rpn2, Dolichyl-diphosphooligosaccharide--protein glycosyltransferase subunit 2 in Xenopus tropicalis

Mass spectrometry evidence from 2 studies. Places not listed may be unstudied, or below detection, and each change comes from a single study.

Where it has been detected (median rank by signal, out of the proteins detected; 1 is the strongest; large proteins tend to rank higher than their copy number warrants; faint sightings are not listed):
  embryo: #190 of 1900 (1 study)
  back skin: #340 of 2100 (1 study)
  toe tip with claw: #410 of 2100 (1 study)
  toe tip: #640 of 2300 (1 study)

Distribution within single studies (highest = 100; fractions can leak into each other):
  back skin 100, toe tip with claw 80, toe tip 33

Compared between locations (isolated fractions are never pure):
  Xenopus tropicalis; clawless outer toe tips vs back skin: 2.9× lower (n=3)